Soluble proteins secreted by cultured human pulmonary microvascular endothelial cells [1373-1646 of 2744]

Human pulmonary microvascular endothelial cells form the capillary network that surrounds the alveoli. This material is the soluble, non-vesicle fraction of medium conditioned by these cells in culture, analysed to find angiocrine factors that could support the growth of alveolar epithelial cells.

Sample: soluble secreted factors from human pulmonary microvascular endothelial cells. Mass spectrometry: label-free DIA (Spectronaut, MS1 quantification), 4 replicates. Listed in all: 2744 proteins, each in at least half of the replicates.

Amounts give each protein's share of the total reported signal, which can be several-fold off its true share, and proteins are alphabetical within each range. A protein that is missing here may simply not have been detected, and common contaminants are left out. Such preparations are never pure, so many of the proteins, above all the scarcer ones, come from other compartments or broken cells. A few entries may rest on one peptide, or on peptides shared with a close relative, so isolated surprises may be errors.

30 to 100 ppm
AAMP – Angio-associated migratory cell protein
ABHD14B – Putative protein-lysine deacylase ABHD14B
ABRAXAS2 – BRISC complex subunit Abraxas 2
ACADVL – Very long-chain specific acyl-CoA dehydrogenase, mitochondrial
ACIN1 – Apoptotic chromatin condensation inducer in the nucleus
ACTR3B – Actin-related protein 3B
ACYP1 – Acylphosphatase-1
ADAM17 – Disintegrin and metalloproteinase domain-containing protein 17
ADK – Adenosine kinase
AGO2 – Protein argonaute-2
AHCYL1 – S-adenosylhomocysteine hydrolase-like protein 1
ALDH7A1 – Alpha-aminoadipic semialdehyde dehydrogenase
ALDOB – Fructose-bisphosphate aldolase B
ANXA7 – Annexin A7
APBB1IP – Amyloid beta A4 precursor protein-binding family B member 1-interacting protein
APIP – Methylthioribulose-1-phosphate dehydratase
ARFIP1 – Arfaptin-1
ARHGAP18 – Rho GTPase-activating protein 18
ARL3 – ADP-ribosylation factor-like protein 3
ARPC5L – Actin-related protein 2/3 complex subunit 5-like protein
ARSK – Arylsulfatase K
ASS1 – Argininosuccinate synthase
ATP1A3 – Sodium/potassium-transporting ATPase subunit alpha-3
ATP5F1A – ATP synthase F(1) complex subunit alpha, mitochondrial
ATP6V0D1 – V-type proton ATPase subunit d 1
B3GNT2 – N-acetyllactosaminide beta-1,3-N-acetylglucosaminyltransferase 2
B4GALT3 – Beta-1,4-galactosyltransferase 3
B4GALT4 – Beta-1,4-galactosyltransferase 4
BABAM2 – BRISC and BRCA1-A complex member 2
BCAM – Basal cell adhesion molecule
BDNF – Neurotrophic factor BDNF precursor form
BHMT/BHMT2 – Betaine--homocysteine S-methyltransferase 1
BPNT1 – 3'(2'),5'-bisphosphate nucleotidase 1
BRD4 – Bromodomain-containing protein 4
BZW2 – eIF5-mimic protein 1
C11orf54 – Ester hydrolase C11orf54
C1GALT1C1 – C1GALT1-specific chaperone 1
C1QBP – Complement component 1 Q subcomponent-binding protein, mitochondrial
C2 – Complement C2
CADPS – Calcium-dependent secretion activator 1
CALB1 – Calbindin
CAMK2A – Calcium/calmodulin-dependent protein kinase type II subunit alpha
CBL – E3 ubiquitin-protein ligase CBL
CDC40 – Pre-mRNA-processing factor 17
CDK1 – Cyclin-dependent kinase 1
CFL2 – Cofilin-2
CHST12 – Carbohydrate sulfotransferase 12
CMAS – N-acylneuraminate cytidylyltransferase
CNN2 – Calponin-2
CNN3 – Calponin-3
CNTN2 – Contactin-2
COL4A2 – Collagen alpha-2(IV) chain
COL5A1 – Collagen alpha-1(V) chain
COL8A1 – Collagen alpha-1(VIII) chain
COLGALT1 – Procollagen galactosyltransferase 1
COPG1 – Coatomer subunit gamma-1
CPD – Carboxypeptidase D
CPN1 – Carboxypeptidase N catalytic chain
CRIM1 – Cysteine-rich motor neuron 1 protein
CRYZL1 – Quinone oxidoreductase-like protein 1
CTBP1 – C-terminal-binding protein 1
CTH – Cystathionine gamma-lyase
CUL1 – Cullin-1
DBR1 – Lariat debranching enzyme
DCTN1 – Dynactin subunit 1
DCTN2 – Dynactin subunit 2
DDB2 – DNA damage-binding protein 2
DDX21 – Nucleolar RNA helicase 2
DHX15 – ATP-dependent RNA helicase DHX15
DIP2B – Disco-interacting protein 2 homolog B
DNAJA1 – DnaJ homolog subfamily A member 1
DNASE2 – Deoxyribonuclease-2-alpha
DRG1 – Developmentally-regulated GTP-binding protein 1
DUT – Deoxyuridine 5'-triphosphate nucleotidohydrolase, mitochondrial
DYNLL1 – Dynein light chain 1, cytoplasmic
ECE1 – Endothelin-converting enzyme 1
ECHDC1 – Ethylmalonyl-CoA decarboxylase
EDF1 – Endothelial differentiation-related factor 1
EEF1A2 – Elongation factor 1-alpha 2
EIF2B1 – Translation initiation factor eIF2B subunit alpha
EIF3D – Eukaryotic translation initiation factor 3 subunit D
EIF4A3 – Eukaryotic initiation factor 4A-III
ENOPH1 – Enolase-phosphatase E1
ENTPD6 – Ectonucleoside triphosphate diphosphohydrolase 6
EPRS1 – Bifunctional glutamate/proline--tRNA ligase
EPS15L1 – Epidermal growth factor receptor substrate 15-like 1
ESYT1 – Extended synaptotagmin-1
EWSR1 – RNA-binding protein EWS
EXOSC5 – Exosome complex component RRP46
EXOSC6 – Exosome complex component MTR3
FABP4 – Fatty acid-binding protein, adipocyte
FAF1 – FAS-associated factor 1
FAHD1 – Oxaloacetate tautomerase FAHD1, mitochondrial
FARSA – Phenylalanine--tRNA ligase alpha subunit
FJX1 – Four-jointed box protein 1
FLII – Protein flightless-1 homolog
FN3KRP – Ketosamine-3-kinase
FSD1 – Fibronectin type III and SPRY domain-containing protein 1
GAD2 – Glutamate decarboxylase 2
GART – Trifunctional purine biosynthetic protein adenosine-3
GLS – Glutaminase kidney isoform, mitochondrial
GNAO1 – Guanine nucleotide-binding protein G(o) subunit alpha
GSTT1 – Glutathione S-transferase theta-1
HERC4 – Probable E3 ubiquitin-protein ligase HERC4
HIBADH – 3-hydroxyisobutyrate dehydrogenase, mitochondrial
HIBCH – 3-hydroxyisobutyryl-CoA hydrolase, mitochondrial
HINT1 – Adenosine 5'-monophosphoramidase HINT1
HK2 – Hexokinase-2
HNRNPF – Heterogeneous nuclear ribonucleoprotein F
HSD17B4 – Peroxisomal multifunctional enzyme type 2
HSP90AA4P – Putative heat shock protein HSP 90-alpha A4
HSPBP1 – Hsp70-binding protein 1
HTRA2 – Serine protease HTRA2, mitochondrial
HUWE1 – E3 ubiquitin-protein ligase HUWE1
ICAM5 – Intercellular adhesion molecule 5
IDH3G – Isocitrate dehydrogenase [NAD] subunit gamma, mitochondrial
IGSF8 – Immunoglobulin superfamily member 8
IPO11 – Importin-11
ITGA6 – Integrin alpha-6
KIFBP – KIF-binding protein
KPNA6 – Importin subunit alpha-7
KRT18 – Keratin, type I cytoskeletal 18
KRT7 – Keratin, type II cytoskeletal 7
LARP1 – La-related protein 1
LMAN1 – Protein ERGIC-53
LONP1 – Lon protease homolog, mitochondrial
LRPPRC – Leucine-rich PPR motif-containing protein, mitochondrial
LSM6 – U6 snRNA-associated Sm-like protein LSm6
LUC7L2 – Putative RNA-binding protein Luc7-like 2
MAN1A2 – Mannosyl-oligosaccharide 1,2-alpha-mannosidase IB
MAPT – Microtubule-associated protein tau
MATN2 – Matrilin-2
MBP – Myelin basic protein
MCCC1 – Methylcrotonoyl-CoA carboxylase subunit alpha, mitochondrial
MCM5 – DNA replication licensing factor MCM5
MCM6 – DNA replication licensing factor MCM6
MESD – LRP chaperone MESD
MFNG – Beta-1,3-N-acetylglucosaminyltransferase manic fringe
MINK1 – Misshapen-like kinase 1
MKI67 – Proliferation marker protein Ki-67
MORF4L2 – Mortality factor 4-like protein 2
MOV10 – Helicase MOV-10
MRE11 – Double-strand break repair protein MRE11
MRI1 – Methylthioribose-1-phosphate isomerase
MRTO4 – mRNA turnover protein 4 homolog
MSRA – Mitochondrial peptide methionine sulfoxide reductase
MST1 – Hepatocyte growth factor-like protein
MVD – Diphosphomevalonate decarboxylase
NAA20 – N-alpha-acetyltransferase 20
NAGK – N-acetyl-D-glucosamine kinase
NAGLU – Alpha-N-acetylglucosaminidase
NAPA – Alpha-soluble NSF attachment protein
NDRG1 – Protein NDRG1
NDRG3 – Protein NDRG3
NDST1 – Bifunctional heparan sulfate N-deacetylase/N-sulfotransferase 1
NEFH – Neurofilament heavy polypeptide
NHERF1 – Na(+)/H(+) exchange regulatory cofactor NHE-RF1
NIPSNAP3B – Protein NipSnap homolog 3B
NIT2 – Omega-amidase NIT2
NLGN4X/NLGN4Y/NLGN3 – Neuroligin-4, X-linked
NLN – Neurolysin, mitochondrial
NQO1 – NAD(P)H dehydrogenase [quinone] 1
NRBP1 – Nuclear receptor-binding protein
NRP2 – Neuropilin-2
NT5DC1 – 5'-nucleotidase domain-containing protein 1
OMG – Oligodendrocyte-myelin glycoprotein
PAFAH1B2 – Platelet-activating factor acetylhydrolase IB subunit alpha2
PAK2 – Serine/threonine-protein kinase PAK 2
PAPOLA – Poly(A) polymerase alpha
PAXX – Protein PAXX
PCDHGC3 – Protocadherin gamma-C3
PDE1B – Dual specificity calcium/calmodulin-dependent 3',5'-cyclic nucleotide phosphodiesterase 1B
PDHB – Pyruvate dehydrogenase E1 component subunit beta, mitochondrial
PFKM – ATP-dependent 6-phosphofructokinase, muscle type
PFN2 – Profilin-2
PGRMC2 – Membrane-associated progesterone receptor component 2
PHAX – Phosphorylated adapter RNA export protein
PITRM1 – Presequence protease, mitochondrial
PLIN3 – Perilipin-3
PNMA2 – Paraneoplastic antigen Ma2
PPA2 – Inorganic pyrophosphatase 2, mitochondrial
PPM1A – Protein phosphatase 1A
PPP4R3A – Serine/threonine-protein phosphatase 4 regulatory subunit 3A
PPT1 – Palmitoyl-protein thioesterase 1
PRPF40A – Pre-mRNA-processing factor 40 homolog A
PRPS1L1 – Ribose-phosphate pyrophosphokinase 3
PSMB10 – Proteasome subunit beta type-10
PSMC6 – 26S proteasome regulatory subunit 10B
PSMG1 – Proteasome assembly chaperone 1
PSMG2 – Proteasome assembly chaperone 2
PTMS – Parathymosin
PTPRG – Receptor-type tyrosine-protein phosphatase gamma
PWP1 – Periodic tryptophan protein 1 homolog
QSOX2 – Sulfhydryl oxidase 2
RABL6 – Rab-like protein 6
RAD21 – Double-strand-break repair protein rad21 homolog
RANBP3 – Ran-binding protein 3
RBX1 – E3 ubiquitin-protein ligase RBX1
RPA1 – Replication protein A 70 kDa DNA-binding subunit
RPL11 – Large ribosomal subunit protein uL5
RPL13 – Large ribosomal subunit protein eL13
RPL21 – Large ribosomal subunit protein eL21
RPL26 – Large ribosomal subunit protein uL24
RPL34 – Large ribosomal subunit protein eL34
RPL6 – Large ribosomal subunit protein eL6
RPLP2 – Large ribosomal subunit protein P2
RPP30 – Ribonuclease P protein subunit p30
RPS13 – Small ribosomal subunit protein uS15
RPS6 – Small ribosomal subunit protein eS6
RPS8 – Small ribosomal subunit protein eS8
RRAGC/RRAGD – Ras-related GTP-binding protein C
RRAS – Ras-related protein R-Ras
RRM1 – Ribonucleoside-diphosphate reductase large subunit
SAFB – Scaffold attachment factor B1
SAR1A – Small COPII coat GTPase SAR1A
SARNP – SAP domain-containing ribonucleoprotein
SDHA – Succinate dehydrogenase [ubiquinone] flavoprotein subunit, mitochondrial
SEC23B – Protein transport protein Sec23B
SELENBP1 – Methanethiol oxidase
SEPTIN3 – Neuronal-specific septin-3
SERPINA5 – Plasma serine protease inhibitor
SH3GLB2 – Endophilin-B2
SIRPA – Tyrosine-protein phosphatase non-receptor type substrate 1
SLC39A10 – Zinc transporter ZIP10
SLK – STE20-like serine/threonine-protein kinase
SMARCA1 – SWI/SNF-related matrix-associated actin-dependent regulator of chromatin subfamily A member 1
SMARCA4 – SWI/SNF-related matrix-associated actin-dependent regulator of chromatin subfamily A member 4
SMC1A – Structural maintenance of chromosomes protein 1A
SMPDL3A – Cyclic GMP-AMP phosphodiesterase SMPDL3A
SMU1 – WD40 repeat-containing protein SMU1
SNRPGP15/SNRPG – Putative small nuclear ribonucleoprotein G-like protein 15
SNX5 – Sorting nexin-5
SPAG9 – C-Jun-amino-terminal kinase-interacting protein 4
SPON1 – Spondin-1
SRP14 – Signal recognition particle 14 kDa protein
SRP9 – Signal recognition particle 9 kDa protein
SRSF2 – Serine/arginine-rich splicing factor 2
STAG2 – Cohesin subunit SA-2
STRBP – Spermatid perinuclear RNA-binding protein
SUPT6H – Transcription elongation factor SPT6
SYNJ1 – Synaptojanin-1
SYP – Synaptophysin
SYT1 – Synaptotagmin-1
TATDN1 – Deoxyribonuclease TATDN1
TBCB – Tubulin-folding cofactor B
TENM3 – Teneurin-3
TK1 – Thymidine kinase, cytosolic
TMEM150C – Transmembrane protein 150C
TNPO2 – Transportin-2
TPD52L2 – Tumor protein D54
TPMT – Thiopurine S-methyltransferase
TSG101 – Tumor susceptibility gene 101 protein
TSPAN14 – Tetraspanin-14
TSPAN4 – Tetraspanin-4
TTC38 – Tetratricopeptide repeat protein 38
TTYH3 – Protein tweety homolog 3
TUBA3C/TUBA3D – Tubulin alpha-3C chain
TUBB1 – Tubulin beta-1 chain
TWF2 – Twinfilin-2
TXNDC17 – Thioredoxin domain-containing protein 17
U2AF1 – Splicing factor U2AF 35 kDa subunit
UBE2Z – Ubiquitin-conjugating enzyme E2 Z
UCHL3 – Ubiquitin carboxyl-terminal hydrolase isozyme L3
UFC1 – Ubiquitin-fold modifier-conjugating enzyme 1
UPF1 – Regulator of nonsense transcripts 1
VAPA – Vesicle-associated membrane protein-associated protein A
VBP1 – Prefoldin subunit 3
WDR12 – Ribosome biogenesis protein WDR12
WDR43 – WD repeat-containing protein 43
WDR44 – WD repeat-containing protein 44
WDR48 – WD repeat-containing protein 48
WDR82 – WD repeat-containing protein 82
YTHDF3/YTHDF2 – YTH domain-containing family protein 3
ZC3HAV1 – Zinc finger CCCH-type antiviral protein 1